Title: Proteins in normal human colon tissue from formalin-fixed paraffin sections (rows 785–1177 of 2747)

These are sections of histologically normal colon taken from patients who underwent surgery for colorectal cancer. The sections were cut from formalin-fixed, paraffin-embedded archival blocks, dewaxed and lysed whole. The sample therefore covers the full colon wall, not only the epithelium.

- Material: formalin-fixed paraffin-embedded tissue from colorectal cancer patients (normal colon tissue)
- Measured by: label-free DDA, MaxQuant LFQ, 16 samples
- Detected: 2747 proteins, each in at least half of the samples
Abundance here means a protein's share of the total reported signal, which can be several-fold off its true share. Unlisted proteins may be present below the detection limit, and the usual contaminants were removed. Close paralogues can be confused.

SLIRP (SRA stem-loop-interacting RNA-binding protein, mitochondrial): 0.018%; ACSL5 (Long-chain-fatty-acid--CoA ligase 5): 0.018%; USP5 (Ubiquitin carboxyl-terminal hydrolase 5): 0.018%; CRYZ (Quinone oxidoreductase): 0.018%; LRRC59 (Leucine-rich repeat-containing protein 59): 0.018%; KTN1 (Kinectin): 0.018%; ALDH18A1 (Delta-1-pyrroline-5-carboxylate synthase): 0.018%; DCTN1 (Dynactin subunit 1): 0.018%; PSMC2 (26S proteasome regulatory subunit 7): 0.018%; DHX15 (ATP-dependent RNA helicase DHX15): 0.018%; UQCRB (Cytochrome b-c1 complex subunit 7): 0.018%; EIF3E (Eukaryotic translation initiation factor 3 subunit E): 0.018%; MZB1 (Marginal zone B- and B1-cell-specific protein): 0.017%; PDLIM5 (PDZ and LIM domain protein 5): 0.017%; RPS24 (Small ribosomal subunit protein eS24): 0.017%; SCP2 (Sterol carrier protein 2): 0.017%; ATP5F1D (ATP synthase F(1) complex subunit delta, mitochondrial): 0.017%; LGALS3BP (Galectin-3-binding protein): 0.017%.
SUCLA2 (Succinyl-CoA ligase subunit beta): 0.017%; CPNE3 (Copine-3): 0.017%; ALDH3A2 (Aldehyde dehydrogenase family 3 member A2): 0.017%; EFHD2 (EF-hand domain-containing protein D2): 0.017%; ITIH4 (Inter-alpha-trypsin inhibitor heavy chain H4): 0.017%; SH3BGRL (Adapter SH3BGRL): 0.017%; IGHG4 (Immunoglobulin heavy constant gamma 4): 0.017%; AP2A2 (AP-2 complex subunit alpha-2): 0.017%; PCCB (Propionyl-CoA carboxylase beta chain, mitochondrial): 0.017%; RUVBL2 (RuvB-like 2): 0.017%; GNA11 (Guanine nucleotide-binding protein subunit alpha-11): 0.017%; SLC25A13 (Electrogenic aspartate/glutamate antiporter SLC25A13, mitochondrial): 0.017%; EFTUD2 (116 kDa U5 small nuclear ribonucleoprotein component): 0.017%; YWHAH (14-3-3 protein eta): 0.017%; TUBA1A/TUBA3D/TUBA3C/… (Tubulin alpha-1A chain): 0.017%; HLA-A (HLA class I histocompatibility antigen, A alpha chain): 0.017%; SF3B2 (Splicing factor 3B subunit 2): 0.017%; HNRNPH3 (Heterogeneous nuclear ribonucleoprotein H3): 0.017%.
ECI1 (Enoyl-CoA delta isomerase 1, mitochondrial): 0.017%; RPL18A (Large ribosomal subunit protein eL20): 0.017%; PLIN3 (Perilipin-3): 0.017%; FAM162A (Protein FAM162A): 0.017%; RPS10: 0.017%; STT3A (Dolichyl-diphosphooligosaccharide--protein glycosyltransferase subunit STT3A): 0.016%; GARS1 (Glycine--tRNA ligase): 0.016%; ANXA3 (Annexin A3): 0.016%; TOMM70 (Mitochondrial import receptor subunit TOM70): 0.016%; PSAP (Prosaposin): 0.016%; TMED9 (Transmembrane emp24 domain-containing protein 9): 0.016%; HNRNPAB (Heterogeneous nuclear ribonucleoprotein A/B): 0.016%; OLA1 (Obg-like ATPase 1): 0.016%; PPP1R7 (Protein phosphatase 1 regulatory subunit 7): 0.016%; SLC25A11 (Mitochondrial 2-oxoglutarate/malate carrier protein): 0.016%; COL4A2 (Collagen alpha-2(IV) chain): 0.016%; ITGB4 (Integrin beta-4): 0.016%; RBBP7 (Histone-binding protein RBBP7): 0.016%.
RPS27L (Ribosomal protein eS27-like): 0.016%; ERLIN2 (Erlin-2): 0.016%; RPL30 (Large ribosomal subunit protein eL30): 0.016%; PACSIN2 (Protein kinase C and casein kinase substrate in neurons protein 2): 0.016%; G6PD (Glucose-6-phosphate 1-dehydrogenase): 0.016%; SLC25A1 (Tricarboxylate transport protein, mitochondrial): 0.016%; GART (Trifunctional purine biosynthetic protein adenosine-3): 0.016%; PREP (Prolyl endopeptidase): 0.016%; TINAGL1 (Tubulointerstitial nephritis antigen-like): 0.016%; S100A11 (Protein S100-A11): 0.016%; CMAS (N-acylneuraminate cytidylyltransferase): 0.016%; PFKM (ATP-dependent 6-phosphofructokinase, muscle type): 0.016%; Q9NXW1 (Translationally-controlled tumor protein): 0.016%; CTTN (Src substrate cortactin): 0.016%; ATP6V1B2 (V-type proton ATPase subunit B, brain isoform): 0.016%; CLTA (Clathrin light chain A): 0.016%; F2 (Prothrombin): 0.016%; TECR (Very-long-chain enoyl-CoA reductase): 0.015%.
HARS1 (Histidine--tRNA ligase, cytoplasmic): 0.015%; EHD4 (EH domain-containing protein 4): 0.015%; NAGK (N-acetyl-D-glucosamine kinase): 0.015%; MYO1A (Unconventional myosin-Ia): 0.015%; AP2B1 (AP-2 complex subunit beta): 0.015%; SNRPB/SNRPN (Small nuclear ribonucleoprotein-associated proteins B and B'): 0.015%; NAMPT (Nicotinamide phosphoribosyltransferase): 0.015%; AOC1 (Diamine oxidase [copper-containing]): 0.015%; OPA1 (Dynamin-like GTPase OPA1, mitochondrial): 0.015%; NCKAP1 (Nck-associated protein 1): 0.015%; OTUB1 (Ubiquitin thioesterase OTUB1): 0.015%; PSMA5 (Proteasome subunit alpha type-5): 0.015%; PTGES3 (Prostaglandin E synthase 3): 0.015%; TUBB2B (Tubulin beta-2B chain): 0.015%; NDUFA8 (NADH dehydrogenase [ubiquinone] 1 alpha subcomplex subunit 8): 0.015%; PSMD1 (26S proteasome non-ATPase regulatory subunit 1): 0.015%; TMT1A (Thiol S-methyltransferase TMT1A): 0.015%; RPS28 (Small ribosomal subunit protein eS28): 0.015%.
B4E2F9 (cDNA FLJ57038, highly similar to Filamin-A): 0.015%; HEXA (Beta-hexosaminidase subunit alpha): 0.015%; FAM3D (Protein FAM3D): 0.015%; G3BP1 (Ras GTPase-activating protein-binding protein 1): 0.015%; RPS21 (Small ribosomal subunit protein eS21): 0.015%; RAD23B (UV excision repair protein RAD23 homolog B): 0.015%; PCBD1 (Pterin-4-alpha-carbinolamine dehydratase): 0.015%; LGALS9 (Galectin-9): 0.015%; COL15A1 (Collagen alpha-1(XV) chain): 0.015%; C1QB (Complement C1q subcomponent subunit B): 0.014%; PSMA2 (Proteasome subunit alpha type-2): 0.014%; TSN (Translin): 0.014%; BUB3 (Mitotic checkpoint protein BUB3): 0.014%; ARPC5 (Actin-related protein 2/3 complex subunit 5): 0.014%; FBL (rRNA 2'-O-methyltransferase fibrillarin): 0.014%; B4DLN1 (Mitochondrial dicarboxylate carrier): 0.014%; ADD1 (Alpha-adducin): 0.014%; APEH (Acylamino-acid-releasing enzyme): 0.014%.
UQCRQ (Cytochrome b-c1 complex subunit 8): 0.014%; EIF4G1 (Eukaryotic translation initiation factor 4 gamma 1): 0.014%; SSB (Lupus La protein): 0.014%; TMED10 (Transmembrane emp24 domain-containing protein 10): 0.014%; QDPR (Dihydropteridine reductase): 0.014%; CTSS (Cathepsin S): 0.014%; GPD2 (Glycerol-3-phosphate dehydrogenase, mitochondrial): 0.014%; PSMC4 (26S proteasome regulatory subunit 6B): 0.014%; APOE (Apolipoprotein E): 0.014%; YWHAG (14-3-3 protein gamma): 0.014%; NDUFS3 (NADH dehydrogenase [ubiquinone] iron-sulfur protein 3, mitochondrial): 0.014%; MIF (Macrophage migration inhibitory factor): 0.014%; GGH (Gamma-glutamyl hydrolase): 0.014%; CALU (Calumenin): 0.014%; CES1 (Liver carboxylesterase 1): 0.014%; AKR1B10 (Aldo-keto reductase family 1 member B10): 0.014%; EEF1B2 (Elongation factor 1-beta): 0.014%; CCAR2 (Cell cycle and apoptosis regulator protein 2): 0.014%.
RPL38 (Large ribosomal subunit protein eL38): 0.014%; STAT1 (Signal transducer and activator of transcription 1-alpha/beta): 0.014%; PSMB2 (Proteasome subunit beta type-2): 0.014%; TGFB1I1 (Transforming growth factor beta-1-induced transcript 1 protein): 0.014%; PRKAR1A (cAMP-dependent protein kinase type I-alpha regulatory subunit): 0.014%; MFAP4 (Microfibril-associated glycoprotein 4): 0.014%; GFUS (GDP-L-fucose synthase): 0.014%; EIF3I (Eukaryotic translation initiation factor 3 subunit I): 0.014%; TPD52L2 (Tumor protein D54): 0.014%; EPCAM (Epithelial cell adhesion molecule): 0.014%; AK4 (Adenylate kinase 4, mitochondrial): 0.014%; MCCC2 (Methylcrotonoyl-CoA carboxylase beta chain, mitochondrial): 0.014%; PCMT1 (Protein-L-isoaspartate(D-aspartate) O-methyltransferase): 0.014%; PPA2 (Inorganic pyrophosphatase 2, mitochondrial): 0.014%; LRRC47 (Leucine-rich repeat-containing protein 47): 0.014%; LONP1 (Lon protease homolog, mitochondrial): 0.014%; MCAM (Cell surface glycoprotein MUC18): 0.014%; MOGS (Mannosyl-oligosaccharide glucosidase): 0.014%.
PDXK (Pyridoxal kinase): 0.014%; ATP5MG (ATP synthase F(0) complex subunit g, mitochondrial): 0.013%; DCXR (L-xylulose reductase): 0.013%; ARHGDIB (Rho GDP-dissociation inhibitor 2): 0.013%; LARS1 (Leucine--tRNA ligase, cytoplasmic): 0.013%; AFG3L2 (Mitochondrial inner membrane m-AAA protease component AFG3L2): 0.013%; COL4A1 (Collagen alpha-1(IV) chain): 0.013%; PRKACB (cAMP-dependent protein kinase catalytic subunit beta): 0.013%; HSD17B12 (Very-long-chain 3-oxoacyl-CoA reductase): 0.013%; ARL8B (ADP-ribosylation factor-like protein 8B): 0.013%; MAPK3 (Mitogen-activated protein kinase 3): 0.013%; ALYREF (THO complex subunit 4): 0.013%; SEC22B (Vesicle-trafficking protein SEC22b): 0.013%; PSMD13 (26S proteasome non-ATPase regulatory subunit 13): 0.013%; GSPT1/GSPT2 (Eukaryotic peptide chain release factor GTP-binding subunit ERF3A): 0.013%; SNRPD2 (Small nuclear ribonucleoprotein Sm D2): 0.013%; SRSF5 (Serine/arginine-rich splicing factor 5): 0.013%; EIF3F (Eukaryotic translation initiation factor 3 subunit F): 0.013%.
STRAP (Serine-threonine kinase receptor-associated protein): 0.013%; RBM14 (RNA-binding protein 14): 0.013%; SBDS (Ribosome maturation protein SBDS): 0.013%; RPS23 (Small ribosomal subunit protein uS12): 0.013%; TAF15 (TATA-binding protein-associated factor 2N): 0.013%; KHDRBS1 (KH domain-containing, RNA-binding, signal transduction-associated protein 1): 0.013%; CLTB (Clathrin light chain B): 0.013%; KNG1 (Kininogen-1): 0.013%; AGR3 (Anterior gradient protein 3): 0.013%; COPE (Coatomer subunit epsilon): 0.013%; HEL-S-95n (Sorbitol dehydrogenase): 0.013%; AKR7A3 (Aldo-keto reductase family 7 member A3): 0.013%; RPS15 (Small ribosomal subunit protein uS19): 0.013%; USO1 (General vesicular transport factor p115): 0.013%; FAU (Ubiquitin-like FUBI-ribosomal protein eS30 fusion protein): 0.013%; TXNRD1 (Thioredoxin reductase 1, cytoplasmic): 0.013%; NIPSNAP3A (Protein NipSnap homolog 3A): 0.013%; FSCN1 (Fascin): 0.013%.
EPHX2 (Bifunctional epoxide hydrolase 2): 0.013%; CAMK2D (Calcium/calmodulin-dependent protein kinase type II subunit delta): 0.013%; FAM120A (Constitutive coactivator of PPAR-gamma-like protein 1): 0.013%; PSMD5 (26S proteasome non-ATPase regulatory subunit 5): 0.013%; USP7 (Ubiquitin carboxyl-terminal hydrolase 7): 0.013%; GDI1 (Rab GDP dissociation inhibitor alpha): 0.013%; SRSF7 (Serine/arginine-rich splicing factor 7): 0.013%; PARP4 (Protein mono-ADP-ribosyltransferase PARP4): 0.013%; CAVIN2 (Caveolae-associated protein 2): 0.013%; TMPO (Lamina-associated polypeptide 2, isoform alpha): 0.013%; DBNL (Drebrin-like protein): 0.013%; PRPF19 (Pre-mRNA-processing factor 19): 0.013%; NUDT21 (Cleavage and polyadenylation specificity factor subunit 5): 0.012%; CTSZ (Cathepsin Z): 0.012%; AZGP1 (Zinc-alpha-2-glycoprotein): 0.012%; C1QBP (Complement component 1 Q subcomponent-binding protein, mitochondrial): 0.012%; GNAS (Guanine nucleotide-binding protein G(s) subunit alpha isoforms short): 0.012%; FBP1 (Fructose-1,6-bisphosphatase 1): 0.012%.
SIAE (Sialate O-acetylesterase): 0.012%; PAFAH1B1 (Platelet-activating factor acetylhydrolase IB subunit beta): 0.012%; BDH1 (D-beta-hydroxybutyrate dehydrogenase, mitochondrial): 0.012%; GPX3 (Glutathione peroxidase 3): 0.012%; VPS4B (Vacuolar protein sorting-associated protein 4B): 0.012%; MAT2A (S-adenosylmethionine synthase isoform type-2): 0.012%; RCC2 (Protein RCC2): 0.012%; CNN3 (Calponin-3): 0.012%; NDUFA6 (NADH dehydrogenase [ubiquinone] 1 alpha subcomplex subunit 6): 0.012%; ELAVL1 (ELAV-like protein 1): 0.012%; FKBP1A (Peptidyl-prolyl cis-trans isomerase FKBP1A): 0.012%; NAPA (Alpha-soluble NSF attachment protein): 0.012%; GRB2 (Growth factor receptor-bound protein 2): 0.012%; RUVBL1 (RuvB-like 1): 0.012%; RTRAF (RNA transcription, translation and transport factor protein): 0.012%; TPD52 (Tumor protein D52): 0.012%; UQCRH (Cytochrome b-c1 complex subunit 6, mitochondrial): 0.012%; UPF1 (Regulator of nonsense transcripts 1): 0.012%.
ATL3 (Atlastin-3): 0.012%; FARSA (Phenylalanine--tRNA ligase alpha subunit): 0.012%; EIF4H (Eukaryotic translation initiation factor 4H): 0.012%; TUBA4A (Tubulin alpha-4A chain): 0.012%; PHGDH (D-3-phosphoglycerate dehydrogenase): 0.012%; PYCARD (Apoptosis-associated speck-like protein containing a CARD): 0.012%; PSMD6 (26S proteasome non-ATPase regulatory subunit 6): 0.012%; ALAD (Delta-aminolevulinic acid dehydratase): 0.012%; RHOG (Rho-related GTP-binding protein RhoG): 0.012%; H2AX/H2AC1 (Histone H2AX): 0.012%; NASP (Nuclear autoantigenic sperm protein): 0.012%; LBR (Delta(14)-sterol reductase LBR): 0.012%; GUSB (Beta-glucuronidase): 0.012%; VAPB (Vesicle-associated membrane protein-associated protein B/C): 0.012%; DDAH2 (Putative hydrolase DDAH2): 0.012%; ARF6 (ADP-ribosylation factor 6): 0.012%; PKP2 (Plakophilin-2): 0.012%; MLEC (Malectin): 0.012%.
CISD1 (CDGSH iron-sulfur domain-containing protein 1): 0.012%; CAST (Calpastatin): 0.012%; NDUFA10 (NADH dehydrogenase [ubiquinone] 1 alpha subcomplex subunit 10, mitochondrial): 0.012%; GSTT1 (Glutathione S-transferase theta-1): 0.012%; DNM1L (Dynamin-1-like protein): 0.012%; UCHL1 (Ubiquitin carboxyl-terminal hydrolase isozyme L1): 0.012%; STT3B (Dolichyl-diphosphooligosaccharide--protein glycosyltransferase subunit STT3B): 0.012%; ADD3 (Gamma-adducin): 0.011%; FABP4 (Fatty acid-binding protein, adipocyte): 0.011%; ACTR1A (Alpha-centractin): 0.011%; TTLL12 (Tubulin--tyrosine ligase-like protein 12): 0.011%; RO60 (RNA-binding protein RO60): 0.011%; APOA2 (Apolipoprotein A-II): 0.011%; ACOT9 (Acyl-coenzyme A thioesterase 9, mitochondrial): 0.011%; B2R8I2 (Histidine-rich glycoprotein): 0.011%; CHCHD3 (MICOS complex subunit MIC19): 0.011%; NDUFB5 (NADH dehydrogenase [ubiquinone] 1 beta subcomplex subunit 5, mitochondrial): 0.011%; MARCKS (Myristoylated alanine-rich C-kinase substrate): 0.011%.
BANF1 (Barrier-to-autointegration factor): 0.011%; NACA (Nascent polypeptide-associated complex subunit alpha): 0.011%; AKAP12 (A-kinase anchor protein 12): 0.011%; SLC25A6 (ADP/ATP translocase 3): 0.011%; PDCD6 (Programmed cell death protein 6): 0.011%; B4E1D8 (C4b-binding protein alpha chain): 0.011%; EIF3H (Eukaryotic translation initiation factor 3 subunit H): 0.011%; GRAMD4 (GRAM domain-containing protein 4): 0.011%; EEA1 (Early endosome antigen 1): 0.011%; VWF (von Willebrand factor): 0.011%; PSMC1 (26S proteasome regulatory subunit 4): 0.011%; BSG (Basigin): 0.011%; DPP3 (Dipeptidyl peptidase 3): 0.011%; U2AF2 (Splicing factor U2AF 65 kDa subunit): 0.011%; MTDH (Protein LYRIC): 0.011%; PSMB3 (Proteasome subunit beta type-3): 0.011%; IMPDH2 (Inosine-5'-monophosphate dehydrogenase 2): 0.011%; CRYL1 (Lambda-crystallin homolog): 0.011%.
CYB5A (Cytochrome b5): 0.011%; GYG1 (Glycogenin-1): 0.011%; SAMM50 (Sorting and assembly machinery component 50 homolog): 0.011%; SNRNP70 (U1 small nuclear ribonucleoprotein 70 kDa): 0.011%; SAR1A (Small COPII coat GTPase SAR1A): 0.011%; GTF2I (General transcription factor II-I): 0.011%; RALA (Ras-related protein Ral-A): 0.011%; PEPD (Xaa-Pro dipeptidase): 0.011%; CPNE1 (Copine-1): 0.011%; HIBADH (3-hydroxyisobutyrate dehydrogenase, mitochondrial): 0.011%; LAMP1 (Lysosome-associated membrane glycoprotein 1): 0.011%; CDC5L (Cell division cycle 5-like protein): 0.011%; LETM1 (Mitochondrial proton/calcium exchanger protein): 0.011%; TXNL1 (Thioredoxin-like protein 1): 0.011%; AGL (Glycogen debranching enzyme): 0.011%; TRIM25 (E3 ubiquitin/ISG15 ligase TRIM25): 0.011%; PITRM1 (Presequence protease, mitochondrial): 0.011%; BCAT2 (Branched-chain-amino-acid aminotransferase, mitochondrial): 0.011%.
STAT3 (Signal transducer and activator of transcription 3): 0.011%; EIF3D (Eukaryotic translation initiation factor 3 subunit D): 0.011%; RANBP1 (Ran-specific GTPase-activating protein): 0.011%; IPO5 (Importin-5): 0.011%; TPP2 (Tripeptidyl-peptidase 2): 0.011%; CSNK2A1 (Casein kinase II subunit alpha): 0.011%; SERPIND1 (Heparin cofactor 2): 0.011%; HSDL2 (Hydroxysteroid dehydrogenase-like protein 2): 0.011%; EML2 (Echinoderm microtubule-associated protein-like 2): 0.011%; FERMT3 (Fermitin family homolog 3): 0.011%; SH3GLB1 (Endophilin-B1): 0.01%; SF3A1 (Splicing factor 3A subunit 1): 0.01%; XPNPEP1 (Xaa-Pro aminopeptidase 1): 0.01%; IFI16: 0.01%; SYNE1 (Nesprin-1): 0.01%; VPS29 (Vacuolar protein sorting-associated protein 29): 0.01%; PGLS (6-phosphogluconolactonase): 0.01%; VWA1 (von Willebrand factor A domain-containing protein 1): 0.01%.
HDHD3: 0.01%; PRPS1 (Ribose-phosphate pyrophosphokinase 1): 0.01%; PTGFRN (Prostaglandin F2 receptor negative regulator): 0.01%; CYB5R1 (NADH-cytochrome b5 reductase 1): 0.01%; ANP32B (Acidic leucine-rich nuclear phosphoprotein 32 family member B): 0.01%; ACP1 (Low molecular weight phosphotyrosine protein phosphatase): 0.01%; KANK2 (KN motif and ankyrin repeat domain-containing protein 2): 0.01%; NDUFA12 (NADH dehydrogenase [ubiquinone] 1 alpha subcomplex subunit 12): 0.01%; CASK (Peripheral plasma membrane protein CASK): 0.01%; TM9SF2 (Transmembrane 9 superfamily member 2): 0.01%; SAE1 (SUMO-activating enzyme subunit 1): 0.01%; TMED2 (Transmembrane emp24 domain-containing protein 2): 0.01%; COX6B1 (Cytochrome c oxidase subunit 6B1): 0.01%; TWF2 (Twinfilin-2): 0.01%; NUTF2 (Nuclear transport factor 2): 0.01%; ERP29 (Endoplasmic reticulum resident protein 29): 0.01%; AP1G1 (AP-1 complex subunit gamma-1): 0.01%; PITPNB (Phosphatidylinositol transfer protein beta isoform): 0.01%.
HID1 (Protein HID1): 0.01%; MEMO1 (Protein MEMO1): 0.01%; UFL1 (E3 UFM1-protein ligase 1): 0.01%; CNP (2',3'-cyclic-nucleotide 3'-phosphodiesterase): 0.01%; SERPINF1 (Pigment epithelium-derived factor): 0.01%; SCARB2 (Lysosome membrane protein 2): 0.01%; NDRG2 (Protein NDRG2): 0.01%; B3KW79 (Carboxypeptidase): 0.01%; GMPPB (Mannose-1-phosphate guanylyltransferase catalytic subunit beta): 0.0099%; SFXN1 (Sideroflexin-1): 0.0099%; SSBP1 (Single-stranded DNA-binding protein, mitochondrial): 0.0099%; NDUFA5 (NADH dehydrogenase [ubiquinone] 1 alpha subcomplex subunit 5): 0.0099%; LANCL1 (Glutathione S-transferase LANCL1): 0.0098%; NIPSNAP1 (Protein NipSnap homolog 1): 0.0098%; EIF6 (Eukaryotic translation initiation factor 6): 0.0098%; PUF60 (Poly(U)-binding-splicing factor PUF60): 0.0098%; NUDC (Nuclear migration protein nudC): 0.0098%; TTN (Titin): 0.0098%.
RPL28 (Large ribosomal subunit protein eL28): 0.0098%; CAD (Multifunctional protein CAD): 0.0097%; NIPSNAP2 (Protein NipSnap homolog 2): 0.0097%; MARS1 (Methionine--tRNA ligase, cytoplasmic): 0.0097%; CDC37 (Hsp90 co-chaperone Cdc37): 0.0097%; NDUFA13 (NADH dehydrogenase [ubiquinone] 1 alpha subcomplex subunit 13): 0.0097%; MYO6 (Unconventional myosin-VI): 0.0097%; NDUFB4 (NADH dehydrogenase [ubiquinone] 1 beta subcomplex subunit 4): 0.0096%; ACSF2 (Medium-chain acyl-CoA ligase ACSF2, mitochondrial): 0.0096%; PTGS1 (Prostaglandin G/H synthase 1): 0.0096%; SLC25A4 (ADP/ATP translocase 1): 0.0096%; COMT (Catechol O-methyltransferase): 0.0096%; VDAC3 (Non-selective voltage-gated ion channel VDAC3): 0.0096%; TKFC (Triokinase/FMN cyclase): 0.0096%; RELA (Transcription factor p65): 0.0096%; MTAP (S-methyl-5'-thioadenosine phosphorylase): 0.0096%; C9 (Complement component C9): 0.0095%; PLS3 (Plastin-3): 0.0095%.
SPCS2 (Signal peptidase complex subunit 2): 0.0095%; ERGIC1 (Endoplasmic reticulum-Golgi intermediate compartment protein 1): 0.0095%; RPL32 (Large ribosomal subunit protein eL32): 0.0095%; POR (NADPH--cytochrome P450 reductase): 0.0095%; IDH3B (Isocitrate dehydrogenase [NAD] subunit beta, mitochondrial): 0.0095%; ACSS2 (Acetyl-coenzyme A synthetase, cytoplasmic): 0.0094%; HMGCL (Hydroxymethylglutaryl-CoA lyase, mitochondrial): 0.0094%; ACOX1 (Peroxisomal acyl-coenzyme A oxidase 1): 0.0094%; ATAD3A (ATPase family AAA domain-containing protein 3A): 0.0094%; AP3B1 (AP-3 complex subunit beta-1): 0.0094%; MANF (Mesencephalic astrocyte-derived neurotrophic factor): 0.0094%; AIMP1 (Aminoacyl tRNA synthase complex-interacting multifunctional protein 1): 0.0094%; GALM (Galactose mutarotase): 0.0094%; ACSL1 (Long-chain-fatty-acid--CoA ligase 1): 0.0093%; ENTPD5 (Nucleoside diphosphate phosphatase ENTPD5): 0.0093%; UBE2I (SUMO-conjugating enzyme UBC9): 0.0093%; SNU13 (NHP2-like protein 1): 0.0093%; KRAS (GTPase KRas): 0.0093%.
AP2M1 (AP-2 complex subunit mu): 0.0093%; PPP2CA/PPP2CB (Serine/threonine-protein phosphatase 2A catalytic subunit alpha isoform): 0.0092%; PPP1CB (Serine/threonine-protein phosphatase PP1-beta catalytic subunit): 0.0092%; FLJ20699: 0.0092%; SNX3 (Sorting nexin-3): 0.0092%; FLOT1 (Flotillin-1): 0.0092%; RTN3 (Reticulon-3): 0.0092%; EIF2S2 (Eukaryotic translation initiation factor 2 subunit 2): 0.0091%; POTEKP (Putative beta-actin-like protein 3): 0.0091%; PPP1R12A (Protein phosphatase 1 regulatory subunit 12A): 0.0091%; ATP2A3 (Sarcoplasmic/endoplasmic reticulum calcium ATPase 3): 0.0091%; ALDOC (Fructose-bisphosphate aldolase C): 0.0091%; MACROH2A2 (Core histone macro-H2A.2): 0.0091%; ABCD3 (ATP-binding cassette sub-family D member 3): 0.009%; TARDBP (TAR DNA-binding protein 43): 0.009%.